Title: GPC4 (Glypican 4), Chlorocebus sabaeus

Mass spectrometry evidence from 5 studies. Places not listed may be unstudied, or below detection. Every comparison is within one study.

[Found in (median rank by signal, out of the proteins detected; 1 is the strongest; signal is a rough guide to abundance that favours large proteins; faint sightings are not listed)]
• COS-7 cells [no. 1000 of 7900 (1 study)]
• Vero E6 cells [no. 940 of 5100 (2 studies, 510 to 1400)]
• Vero E6 cells (Chlorocebus sabaeus with Severe acute respiratory syndrome coronavirus 2) [no. 910 of 4300 (4 studies, 490 to 1500)]

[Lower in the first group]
• SARS-CoV-2 infection (24 h) vs mock — Vero E6 African green monkey kidney cells — 1.4x (n=3)